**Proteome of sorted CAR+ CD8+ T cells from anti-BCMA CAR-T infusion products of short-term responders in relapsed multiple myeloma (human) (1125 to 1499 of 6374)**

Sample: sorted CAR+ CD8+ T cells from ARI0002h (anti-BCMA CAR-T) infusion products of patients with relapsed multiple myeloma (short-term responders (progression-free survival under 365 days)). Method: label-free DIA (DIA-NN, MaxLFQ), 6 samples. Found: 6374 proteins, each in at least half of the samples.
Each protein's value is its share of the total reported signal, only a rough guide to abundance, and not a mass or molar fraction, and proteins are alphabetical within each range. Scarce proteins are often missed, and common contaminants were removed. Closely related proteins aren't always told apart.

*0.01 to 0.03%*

| gene | accession | protein name |
| --- | --- | --- |
| ABCE1 | P61221 | ATP-binding cassette sub-family E member 1 |
| ABRACL | Q9P1F3 | Costars family protein ABRACL |
| ACAD9 | Q9H845 | Complex I assembly factor ACAD9, mitochondrial |
| ACAP1 | Q15027 | Arf-GAP with coiled-coil, ANK repeat and PH domain-containing protein 1 |
| ADA | P00813 | Adenosine deaminase |
| ADAM10 | O14672 | Disintegrin and metalloproteinase domain-containing protein 10 |
| ADD3 | Q9UEY8 | Gamma-adducin |
| ADK | P55263 | Adenosine kinase |
| AGPS | O00116 | Alkyldihydroxyacetonephosphate synthase, peroxisomal |
| AIMP2 | Q13155 | Aminoacyl tRNA synthase complex-interacting multifunctional protein 2 |
| AKR1E2 | Q96JD6 | 1,5-anhydro-D-fructose reductase |
| ALDH9A1 | P49189 | 4-trimethylaminobutyraldehyde dehydrogenase |
| ALDOC | P09972 | Fructose-bisphosphate aldolase C |
| ANKRD44 | Q8N8A2 | Serine/threonine-protein phosphatase 6 regulatory ankyrin repeat subunit B |
| ANXA4 | P09525 | Annexin A4 |
| AP2S1 | P53680 | AP-2 complex subunit sigma |
| APOBEC3G | Q9HC16 | DNA dC->dU-editing enzyme APOBEC-3G |
| APOL2 | Q9BQE5 | Apolipoprotein L2 |
| ARGLU1 | Q9NWB6 | Arginine and glutamate-rich protein 1 |
| ARL3 | P36405 | ADP-ribosylation factor-like protein 3 |
| ARPC5L | Q9BPX5 | Actin-related protein 2/3 complex subunit 5-like protein |
| ARRB2 | P32121 | Beta-arrestin-2 |
| ASNS | P08243 | Asparagine synthetase [glutamine-hydrolyzing] |
| ATP11B | Q9Y2G3 | Phospholipid-transporting ATPase IF |
| ATP1B3 | P54709 | Sodium/potassium-transporting ATPase subunit beta-3 |
| ATP5F1E/ATP5F1EP2 | P56381 | ATP synthase F(1) complex subunit epsilon, mitochondrial |
| ATXN2L | Q8WWM7 | Ataxin-2-like protein |
| BAG2 | O95816 | BAG family molecular chaperone regulator 2 |
| BDH1 | Q02338 | D-beta-hydroxybutyrate dehydrogenase, mitochondrial |
| BLVRA | P53004 | Biliverdin reductase A |
| BOP1 | Q14137 | Ribosome biogenesis protein BOP1 |
| BRK1 | Q8WUW1 | Protein BRICK1 |
| BTF3 | P20290 | Transcription factor BTF3 |
| C11orf98 | E9PRG8 | Uncharacterized protein C11orf98 |
| C1QBP | Q07021 | Complement component 1 Q subcomponent-binding protein, mitochondrial |
| CAPRIN1 | Q14444 | Caprin-1 |
| CASP6 | P55212 | Caspase-6 |
| CBR1 | P16152 | Carbonyl reductase [NADPH] 1 |
| CD7 | P09564 | T-cell antigen CD7 |
| CDK6 | Q00534 | Cyclin-dependent kinase 6 |
| CDKN2AIP | Q9NXV6 | CDKN2A-interacting protein |
| CERS2 | Q96G23 | Ceramide synthase 2 |
| CHMP4A | Q9BY43 | Charged multivesicular body protein 4a |
| CHMP4B | Q9H444 | Charged multivesicular body protein 4b |
| CHORDC1 | Q9UHD1 | Cysteine and histidine-rich domain-containing protein 1 |
| CHTOP | Q9Y3Y2 | Chromatin target of PRMT1 protein |
| CKAP5 | Q14008 | Cytoskeleton-associated protein 5 |
| CNBP | P62633 | CCHC-type zinc finger nucleic acid binding protein |
| COPS7A | Q9UBW8 | COP9 signalosome complex subunit 7a |
| CORO1C | Q9ULV4 | Coronin-1C |
| COX7C | P15954 | Cytochrome c oxidase subunit 7C, mitochondrial |
| CPNE3 | O75131 | Copine-3 |
| CPSF3 | Q9UKF6 | Cleavage and polyadenylation specificity factor subunit 3 |
| CPSF7 | Q8N684 | Cleavage and polyadenylation specificity factor subunit 7 |
| CRYBG1 | Q9Y4K1 | Beta/gamma crystallin domain-containing protein 1 |
| CSDE1 | O75534 | Cold shock domain-containing protein E1 |
| CSTF2 | P33240 | Cleavage stimulation factor subunit 2 |
| CTBP1 | Q13363 | C-terminal-binding protein 1 |
| CTSC | P53634 | Dipeptidyl peptidase 1 |
| CTSS | P25774 | Cathepsin S |
| CYP51A1 | Q16850 | Lanosterol 14-alpha demethylase |
| DARS2 | Q6PI48 | Aspartate--tRNA ligase, mitochondrial |
| DCK | P27707 | Deoxycytidine kinase |
| DCPS | Q96C86 | m7GpppX diphosphatase |
| DCTN1 | Q14203 | Dynactin subunit 1 |
| DCTPP1 | Q9H773 | dCTP pyrophosphatase 1 |
| DCXR | Q7Z4W1 | L-xylulose reductase |
| DDB2 | Q92466 | DNA damage-binding protein 2 |
| DDT | P30046 | D-dopachrome decarboxylase |
| DDX1 | Q92499 | ATP-dependent RNA helicase DDX1 |
| DDX18 | Q9NVP1 | ATP-dependent RNA helicase DDX18 |
| DDX19A | Q9NUU7 | ATP-dependent RNA helicase DDX19A |
| DDX24 | Q9GZR7 | ATP-dependent RNA helicase DDX24 |
| DDX27 | Q96GQ7 | Probable ATP-dependent RNA helicase DDX27 |
| DDX42 | Q86XP3 | ATP-dependent RNA helicase DDX42 |
| DEF6 | Q9H4E7 | Differentially expressed in FDCP 6 homolog |
| DNAJA3 | Q96EY1 | DnaJ homolog subfamily A member 3, mitochondrial |
| DNAJB1 | P25685 | DnaJ homolog subfamily B member 1 |
| DNAJC2 | Q99543 | DnaJ homolog subfamily C member 2 |
| DNAJC8 | O75937 | DnaJ homolog subfamily C member 8 |
| DPM1 | O60762 | Dolichol-phosphate mannosyltransferase subunit 1 |
| DPM3 | Q9P2X0 | Dolichol-phosphate mannosyltransferase subunit 3 |
| DPP7 | Q9UHL4 | Dipeptidyl peptidase 2 |
| DRG1 | Q9Y295 | Developmentally-regulated GTP-binding protein 1 |
| DYNLRB1 | Q9NP97 | Dynein light chain roadblock-type 1 |
| ECHS1 | P30084 | Enoyl-CoA hydratase, mitochondrial |
| ECI1 | P42126 | Enoyl-CoA delta isomerase 1, mitochondrial |
| EIF2B5 | Q13144 | Translation initiation factor eIF2B subunit epsilon |
| EIF3J | O75822 | Eukaryotic translation initiation factor 3 subunit J |
| EIF3M | Q7L2H7 | Eukaryotic translation initiation factor 3 subunit M |
| EIF4E | P06730 | Eukaryotic translation initiation factor 4E |
| EIF4G2 | P78344 | Eukaryotic translation initiation factor 4 gamma 2 |
| EML4 | Q9HC35 | Echinoderm microtubule-associated protein-like 4 |
| ENO2 | P09104 | Gamma-enolase |
| ERMP1 | Q7Z2K6 | Endoplasmic reticulum metallopeptidase 1 |
| ESD | P10768 | S-formylglutathione hydrolase |
| ESYT2 | A0FGR8 | Extended synaptotagmin-2 |
| ETF1 | P62495 | Eukaryotic peptide chain release factor subunit 1 |
| ETS1 | P14921 | Protein C-ets-1 |
| EXOSC7 | Q15024 | Exosome complex component RRP42 |
| FADS2 | O95864 | Acyl-CoA 6-desaturase |
| FAM136A | Q96C01 | Protein FAM136A |
| FAM162A | Q96A26 | Protein FAM162A |
| FAM98B | Q52LJ0 | Protein FAM98B |
| FARSB | Q9NSD9 | Phenylalanine--tRNA ligase beta subunit |
| FNBP1 | Q96RU3 | Formin-binding protein 1 |
| FTH1 | P02794 | Ferritin heavy chain |
| FYB1 | O15117 | FYN-binding protein 1 |
| GAR1 | Q9NY12 | H/ACA ribonucleoprotein complex subunit 1 |
| GATAD2B | Q8WXI9 | Transcriptional repressor p66-beta |
| GATD3 | P0DPI2 | Glutamine amidotransferase-like class 1 domain-containing protein 3, mitochondrial |
| GET3 | O43681 | ATPase GET3 |
| GFM2 | Q969S9 | Ribosome-releasing factor 2, mitochondrial |
| GGH | Q92820 | Gamma-glutamyl hydrolase |
| GIMAP7 | Q8NHV1 | GTPase IMAP family member 7 |
| GLG1 | Q92896 | Golgi apparatus protein 1 |
| GLOD4 | Q9HC38 | Glyoxalase domain-containing protein 4 |
| GLRX | P35754 | Glutaredoxin-1 |
| GLRX3 | O76003 | Glutaredoxin-3 |
| GMDS | O60547 | GDP-mannose 4,6 dehydratase |
| GMPPB | Q9Y5P6 | Mannose-1-phosphate guanylyltransferase catalytic subunit beta |
| GNA13 | Q14344 | Guanine nucleotide-binding protein subunit alpha-13 |
| GNAS | P63092 | Guanine nucleotide-binding protein G(s) subunit alpha isoforms short |
| GPS1 | Q13098 | COP9 signalosome complex subunit 1 |
| GRPEL1 | Q9HAV7 | GrpE protein homolog 1, mitochondrial |
| GRSF1 | Q12849 | G-rich sequence factor 1 |
| GSDMD | P57764 | Gasdermin-D |
| GSPT1 | P15170 | Eukaryotic peptide chain release factor GTP-binding subunit ERF3A |
| GSS | P48637 | Glutathione synthetase |
| GTPBP4 | Q9BZE4 | GTP-binding protein 4 |
| GTSE1 | Q9NYZ3 | G2 and S phase-expressed protein 1 |
| GZMH | P20718 | Granzyme H |
| GZMM | P51124 | Granzyme M |
| HACD3 | Q9P035 | Very-long-chain (3R)-3-hydroxyacyl-CoA dehydratase 3 |
| HAUS4 | Q9H6D7 | HAUS augmin-like complex subunit 4 |
| HDGF | P51858 | Hepatoma-derived growth factor |
| HDHD5 | Q9BXW7 | Haloacid dehalogenase-like hydrolase domain-containing 5 |
| HERC2 | O95714 | E3 ubiquitin-protein ligase HERC2 |
| HLA-DMB | P28068 | HLA class II histocompatibility antigen, DM beta chain |
| HSDL2 | Q6YN16 | Hydroxysteroid dehydrogenase-like protein 2 |
| HTRA2 | O43464 | Serine protease HTRA2, mitochondrial |
| IARS2 | Q9NSE4 | Isoleucine--tRNA ligase, mitochondrial |
| IDH1 | O75874 | Isocitrate dehydrogenase [NADP] cytoplasmic |
| IDH3G | P51553 | Isocitrate dehydrogenase [NAD] subunit gamma, mitochondrial |
| IGF2R | P11717 | Cation-independent mannose-6-phosphate receptor |
| IMP3 | Q9NV31 | U3 small nucleolar ribonucleoprotein protein IMP3 |
| IMPA1 | P29218 | Inositol monophosphatase 1 |
| IQGAP2 | Q13576 | Ras GTPase-activating-like protein IQGAP2 |
| ISG15 | P05161 | Ubiquitin-like protein ISG15 |
| IST1 | P53990 | IST1 homolog |
| ITGA4 | P13612 | Integrin alpha-4 |
| ITGB1 | P05556 | Integrin beta-1 |
| ITGB7 | P26010 | Integrin beta-7 |
| IVD | P26440 | Isovaleryl-CoA dehydrogenase, mitochondrial |
| KPNA6 | O60684 | Importin subunit alpha-7 |
| KRR1 | Q13601 | KRR1 small subunit processome component homolog |
| KYAT3 | Q6YP21 | Kynurenine--oxoglutarate transaminase 3 |
| LARP1 | Q6PKG0 | La-related protein 1 |
| LARS1 | Q9P2J5 | Leucine--tRNA ligase, cytoplasmic |
| LEMD2 | Q8NC56 | LEM domain-containing protein 2 |
| LETM1 | O95202 | Mitochondrial proton/calcium exchanger protein |
| LMF2 | Q9BU23 | Lipase maturation factor 2 |
| LNPEP | Q9UIQ6 | Leucyl-cystinyl aminopeptidase |
| LRRFIP1 | Q32MZ4 | Leucine-rich repeat flightless-interacting protein 1 |
| LSM3 | P62310 | U6 snRNA-associated Sm-like protein LSm3 |
| LSM4 | Q9Y4Z0 | U6 snRNA-associated Sm-like protein LSm4 |
| MAN2B1 | O00754 | Lysosomal alpha-mannosidase |
| MBD2 | Q9UBB5 | Methyl-CpG-binding domain protein 2 |
| MCTS1 | Q9ULC4 | Malignant T-cell-amplified sequence 1 |
| MITD1 | Q8WV92 | MIT domain-containing protein 1 |
| MMUT | P22033 | Methylmalonyl-CoA mutase, mitochondrial |
| MOB3A | Q96BX8 | MOB kinase activator 3A |
| MOGS | Q13724 | Mannosyl-oligosaccharide glucosidase |
| MRPL38 | Q96DV4 | Large ribosomal subunit protein mL38 |
| MRTO4 | Q9UKD2 | mRNA turnover protein 4 homolog |
| MSH2 | P43246 | DNA mismatch repair protein Msh2 |
| MSH6 | P52701 | DNA mismatch repair protein Msh6 |
| MTCH2 | Q9Y6C9 | Mitochondrial carrier homolog 2 |
| MTPN | P58546 | Myotrophin |
| MYCBP | Q99417 | c-Myc-binding protein |
| MYO1F | O00160 | Unconventional myosin-If |
| NAA15 | Q9BXJ9 | N-alpha-acetyltransferase 15, NatA auxiliary subunit |
| NAXE | Q8NCW5 | NAD(P)H-hydrate epimerase |
| NCBP1 | Q09161 | Nuclear cap-binding protein subunit 1 |
| NCKAP1L | P55160 | Nck-associated protein 1-like |
| NDUFA5 | Q16718 | NADH dehydrogenase [ubiquinone] 1 alpha subcomplex subunit 5 |
| NDUFA9 | Q16795 | NADH dehydrogenase [ubiquinone] 1 alpha subcomplex subunit 9, mitochondrial |
| NDUFB3 | O43676 | NADH dehydrogenase [ubiquinone] 1 beta subcomplex subunit 3 |
| NDUFB4 | O95168 | NADH dehydrogenase [ubiquinone] 1 beta subcomplex subunit 4 |
| NDUFB5 | O43674 | NADH dehydrogenase [ubiquinone] 1 beta subcomplex subunit 5, mitochondrial |
| NDUFB9 | Q9Y6M9 | NADH dehydrogenase [ubiquinone] 1 beta subcomplex subunit 9 |
| NDUFS2 | O75306 | NADH dehydrogenase [ubiquinone] iron-sulfur protein 2, mitochondrial |
| NDUFV1 | P49821 | NADH dehydrogenase [ubiquinone] flavoprotein 1, mitochondrial |
| NEDD8 | Q15843 | Ubiquitin-like protein NEDD8 |
| NFKB1 | P19838 | Nuclear factor NF-kappa-B p105 subunit |
| NFKB2 | Q00653 | Nuclear factor NF-kappa-B p100 subunit |
| NHP2 | Q9NX24 | H/ACA ribonucleoprotein complex subunit 2 |
| NIBAN1 | Q9BZQ8 | Protein Niban 1 |
| NIPSNAP2 | O75323 | Protein NipSnap homolog 2 |
| NME1 | P15531 | Nucleoside diphosphate kinase A |
| NOL6 | Q9H6R4 | Nucleolar protein 6 |
| NSD3 | Q9BZ95 | Histone-lysine N-methyltransferase NSD3 |
| NSF | P46459 | Vesicle-fusing ATPase |
| NUCKS1 | Q9H1E3 | Nuclear ubiquitous casein and cyclin-dependent kinase substrate 1 |
| NUDT1 | P36639 | Oxidized purine nucleoside triphosphate hydrolase |
| NUDT5 | Q9UKK9 | ADP-sugar pyrophosphatase |
| NUP107 | P57740 | Nuclear pore complex protein Nup107 |
| NUP133 | Q8WUM0 | Nuclear pore complex protein Nup133 |
| NUP155 | O75694 | Nuclear pore complex protein Nup155 |
| NUP188 | Q5SRE5 | Nucleoporin NUP188 |
| NUP35 | Q8NFH5 | Nucleoporin NUP35 |
| NUP54 | Q7Z3B4 | Nucleoporin p54 |
| NUP98 | P52948 | Nuclear pore complex protein Nup98-Nup96 |
| NUTF2 | P61970 | Nuclear transport factor 2 |
| OAS3 | Q9Y6K5 | 2'-5'-oligoadenylate synthase 3 |
| OASL | Q15646 | 2'-5'-oligoadenylate synthase-like protein |
| OGA | O60502 | Protein O-GlcNAcase |
| ORMDL3 | Q8N138 | ORM1-like protein 3 |
| OXSR1 | O95747 | Serine/threonine-protein kinase OSR1 |
| PAFAH1B3 | Q15102 | Platelet-activating factor acetylhydrolase IB subunit alpha1 |
| PCK2 | Q16822 | Phosphoenolpyruvate carboxykinase [GTP], mitochondrial |
| PDAP1 | Q13442 | 28 kDa heat- and acid-stable phosphoprotein |
| PDE12 | Q6L8Q7 | 2',5'-phosphodiesterase 12 |
| PDS5A | Q29RF7 | Sister chromatid cohesion protein PDS5 homolog A |
| PES1 | O00541 | Pescadillo homolog |
| PFKL | P17858 | ATP-dependent 6-phosphofructokinase, liver type |
| PGM1 | P36871 | Phosphoglucomutase-1 |
| PGM2 | Q96G03 | Phosphopentomutase |
| PGP | A6NDG6 | Glycerol-3-phosphate phosphatase |
| PHYKPL | Q8IUZ5 | 5-phosphohydroxy-L-lysine phospho-lyase |
| PIN1 | Q13526 | Peptidyl-prolyl cis-trans isomerase NIMA-interacting 1 |
| PLCG1 | P19174 | 1-phosphatidylinositol 4,5-bisphosphate phosphodiesterase gamma-1 |
| PLPBP | O94903 | Pyridoxal phosphate homeostasis protein |
| PMPCB | O75439 | Mitochondrial-processing peptidase subunit beta |
| PMVK | Q15126 | Phosphomevalonate kinase |
| PNN | Q9H307 | Pinin |
| PNP | P00491 | Purine nucleoside phosphorylase |
| POLR2A | P24928 | DNA-directed RNA polymerase II subunit RPB1 |
| POLR2B | P30876 | DNA-directed RNA polymerase II subunit RPB2 |
| POLR2C | P19387 | DNA-directed RNA polymerase II subunit RPB3 |
| POTEI | P0CG38 | POTE ankyrin domain family member I |
| PPID | Q08752 | Peptidyl-prolyl cis-trans isomerase D |
| PPM1G | O15355 | Protein phosphatase 1G |
| PPP1CC | P36873 | Serine/threonine-protein phosphatase PP1-gamma catalytic subunit |
| PPP1R12A | O14974 | Protein phosphatase 1 regulatory subunit 12A |
| PPP2R5D | Q14738 | Serine/threonine-protein phosphatase 2A 56 kDa regulatory subunit delta isoform |
| PPP3CA | Q08209 | Protein phosphatase 3 catalytic subunit alpha |
| PPP3CB | P16298 | Serine/threonine-protein phosphatase 2B catalytic subunit beta isoform |
| PPP6C | O00743 | Serine/threonine-protein phosphatase 6 catalytic subunit |
| PRAF2 | O60831 | PRA1 family protein 2 |
| PREB | Q9HCU5 | Guanine nucleotide-exchange factor SEC12 |
| PREP | P48147 | Prolyl endopeptidase |
| PRKCB | P05771 | Protein kinase C beta type |
| PRPF4 | O43172 | U4/U6 small nuclear ribonucleoprotein Prp4 |
| PRPSAP2 | O60256 | Phosphoribosyl pyrophosphate synthase-associated protein 2 |
| PSMC4 | P43686 | 26S proteasome regulatory subunit 6B |
| PSMD3 | O43242 | 26S proteasome non-ATPase regulatory subunit 3 |
| PSMD4 | P55036 | 26S proteasome non-ATPase regulatory subunit 4 |
| PSMD6 | Q15008 | 26S proteasome non-ATPase regulatory subunit 6 |
| PSMD7 | P51665 | 26S proteasome non-ATPase regulatory subunit 7 |
| PSMD9 | O00233 | 26S proteasome non-ATPase regulatory subunit 9 |
| PSME3 | P61289 | Proteasome activator complex subunit 3 |
| PTBP3 | O95758 | Polypyrimidine tract-binding protein 3 |
| PTPA | Q15257 | Serine/threonine-protein phosphatase 2A activator |
| PTPN6 | P29350 | Tyrosine-protein phosphatase non-receptor type 6 |
| PYCARD | Q9ULZ3 | Apoptosis-associated speck-like protein containing a CARD |
| PYCR2 | Q96C36 | Pyrroline-5-carboxylate reductase 2 |
| QDPR | P09417 | Dihydropteridine reductase |
| RAB10 | P61026 | Ras-related protein Rab-10 |
| RAB5A | P20339 | Ras-related protein Rab-5A |
| RAD23B | P54727 | UV excision repair protein RAD23 homolog B |
| RALB | P11234 | Ras-related protein Ral-B |
| RANBP2 | P49792 | E3 SUMO-protein ligase RanBP2 |
| RAP2B | P61225 | Ras-related protein Rap-2b |
| RAVER1 | Q8IY67 | Ribonucleoprotein PTB-binding 1 |
| RBM17 | Q96I25 | Splicing factor 45 |
| RBM25 | P49756 | RNA-binding protein 25 |
| REEP5 | Q00765 | Receptor expression-enhancing protein 5 |
| RFC3 | P40938 | Replication factor C subunit 3 |
| RFC5 | P40937 | Replication factor C subunit 5 |
| RNH1 | P13489 | Ribonuclease inhibitor |
| RPA2 | P15927 | Replication protein A 32 kDa subunit |
| RPS29 | P62273 | Small ribosomal subunit protein uS14 |
| RPS6KA3 | P51812 | Ribosomal protein S6 kinase alpha-3 |
| RRAS2 | P62070 | Ras-related protein R-Ras2 |
| RRP1B | Q14684 | Ribosomal RNA processing protein 1 homolog B |
| RRP9 | O43818 | U3 small nucleolar RNA-interacting protein 2 |
| RTCB | Q9Y3I0 | RNA-splicing ligase RtcB homolog |
| RTRAF | Q9Y224 | RNA transcription, translation and transport factor protein |
| RUFY1 | Q96T51 | RUN and FYVE domain-containing protein 1 |
| RWDD1 | Q9H446 | RWD domain-containing protein 1 |
| SAE1 | Q9UBE0 | SUMO-activating enzyme subunit 1 |
| SAMM50 | Q9Y512 | Sorting and assembly machinery component 50 homolog |
| SART1 | O43290 | U4/U6.U5 tri-snRNP-associated protein 1 |
| SEC11C | Q9BY50 | Signal peptidase complex catalytic subunit SEC11C |
| SEC13 | P55735 | Protein SEC13 homolog |
| SEC23B | Q15437 | Protein transport protein Sec23B |
| SEC31A | O94979 | Protein transport protein Sec31A |
| SEC63 | Q9UGP8 | Translocation protein SEC63 homolog |
| SEH1L | Q96EE3 | Nucleoporin SEH1 |
| SELENOI | Q9C0D9 | Ethanolaminephosphotransferase 1 |
| SERPINB6 | P35237 | Serpin B6 |
| SF3B4 | Q15427 | Splicing factor 3B subunit 4 |
| SFXN2 | Q96NB2 | Sideroflexin-2 |
| SGTA | O43765 | Small glutamine-rich tetratricopeptide repeat-containing protein alpha |
| SLFN11 | Q7Z7L1 | Schlafen family member 11 |
| SLFN5 | Q08AF3 | Schlafen family member 5 |
| SMAP2 | Q8WU79 | Stromal membrane-associated protein 2 |
| SMARCB1 | Q12824 | SWI/SNF-related matrix-associated actin-dependent regulator of chromatin subfamily B member 1 |
| SMARCC2 | Q8TAQ2 | SWI/SNF complex subunit SMARCC2 |
| SMARCE1 | Q969G3 | SWI/SNF-related matrix-associated actin-dependent regulator of chromatin subfamily E member 1 |
| SMU1 | Q2TAY7 | WD40 repeat-containing protein SMU1 |
| SNRNP40 | Q96DI7 | U5 small nuclear ribonucleoprotein 40 kDa protein |
| SNRPF | P62306 | Small nuclear ribonucleoprotein F |
| SNRPGP15/SNRPG | A8MWD9 | Putative small nuclear ribonucleoprotein G-like protein 15 |
| SNW1 | Q13573 | SNW domain-containing protein 1 |
| SNX1 | Q13596 | Sorting nexin-1 |
| SNX5 | Q9Y5X3 | Sorting nexin-5 |
| SPCS1 | Q9Y6A9 | Signal peptidase complex subunit 1 |
| SPTLC1 | O15269 | Serine palmitoyltransferase 1 |
| SRP54 | P61011 | Signal recognition particle subunit SRP54 |
| SRP72 | O76094 | Signal recognition particle subunit SRP72 |
| SRP9 | P49458 | Signal recognition particle 9 kDa protein |
| SRPRA | P08240 | Signal recognition particle receptor subunit alpha |
| SRSF5 | Q13243 | Serine/arginine-rich splicing factor 5 |
| STIM1 | Q13586 | Stromal interaction molecule 1 |
| STK24 | Q9Y6E0 | Serine/threonine-protein kinase 24 |
| STK39 | Q9UEW8 | STE20/SPS1-related proline-alanine-rich protein kinase |
| SUCLG2 | Q96I99 | Succinate--CoA ligase [GDP-forming] subunit beta, mitochondrial |
| SYMPK | Q92797 | Symplekin |
| TBCD | Q9BTW9 | Tubulin-specific chaperone D |
| TCAF2 | A6NFQ2 | TRPM8 channel-associated factor 2 |
| THEM6 | Q8WUY1 | Protein THEM6 |
| TIMM44 | O43615 | Mitochondrial import inner membrane translocase subunit TIM44 |
| TIPRL | O75663 | TIP41-like protein |
| TM9SF2 | Q99805 | Transmembrane 9 superfamily member 2 |
| TM9SF3 | Q9HD45 | Transmembrane 9 superfamily member 3 |
| TM9SF4 | Q92544 | Transmembrane 9 superfamily member 4 |
| TMA7 | Q9Y2S6 | Translation machinery-associated protein 7 |
| TMCO1 | Q9UM00 | Calcium load-activated calcium channel |
| TMX3 | Q96JJ7 | Protein disulfide-isomerase TMX3 |
| TOE1 | Q96GM8 | Target of EGR1 protein 1 |
| TOMM5 | Q8N4H5 | Mitochondrial import receptor subunit TOM5 homolog |
| TOMM70 | O94826 | Mitochondrial import receptor subunit TOM70 |
| TRAF3IP3 | Q9Y228 | TRAF3-interacting JNK-activating modulator |
| TRAPPC3 | O43617 | Trafficking protein particle complex subunit 3 |
| TRB | P0DTU4 | T cell receptor beta chain MC.7.G5 |
| TXNRD1 | Q16881 | Thioredoxin reductase 1, cytoplasmic |
| U2SURP | O15042 | U2 snRNP-associated SURP motif-containing protein |
| UBA2 | Q9UBT2 | SUMO-activating enzyme subunit 2 |
| UBE2L6 | O14933 | Ubiquitin/ISG15-conjugating enzyme E2 L6 |
| UBE2V2 | Q15819 | Ubiquitin-conjugating enzyme E2 variant 2 |
| UBQLN4 | Q9NRR5 | Ubiquilin-4 |
| UBXN1 | Q04323 | UBX domain-containing protein 1 |
| UCHL5 | Q9Y5K5 | Ubiquitin carboxyl-terminal hydrolase isozyme L5 |
| UHRF1 | Q96T88 | E3 ubiquitin-protein ligase UHRF1 |
| UQCRQ | O14949 | Cytochrome b-c1 complex subunit 8 |
| USO1 | O60763 | General vesicular transport factor p115 |
| USP14 | P54578 | Ubiquitin carboxyl-terminal hydrolase 14 |
| USP9X | Q93008 | Ubiquitin carboxyl-terminal hydrolase 9X |
| UTP25 | Q68CQ4 | U3 small nucleolar RNA-associated protein 25 homolog |
| UTP4 | Q969X6 | U3 small nucleolar RNA-associated protein 4 homolog |
| VBP1 | P61758 | Prefoldin subunit 3 |
| VMA21 | Q3ZAQ7 | Vacuolar ATPase assembly integral membrane protein VMA21 |
| VPS4A | Q9UN37 | Vacuolar protein sorting-associated protein 4A |
| VPS4B | O75351 | Vacuolar protein sorting-associated protein 4B |
| VRK1 | Q99986 | Serine/threonine-protein kinase VRK1 |
| WDR82 | Q6UXN9 | WD repeat-containing protein 82 |
| WIPF1 | O43516 | WAS/WASL-interacting protein family member 1 |
| XPO1 | O14980 | Exportin-1 |
| XRN2 | Q9H0D6 | 5'-3' exoribonuclease 2 |
| YBX3 | P16989 | Y-box-binding protein 3 |
| YEATS2 | Q9ULM3 | YEATS domain-containing protein 2 |
| ZC3HAV1 | Q7Z2W4 | Zinc finger CCCH-type antiviral protein 1 |
| ZRANB2 | O95218 | Zinc finger Ran-binding domain-containing protein 2 |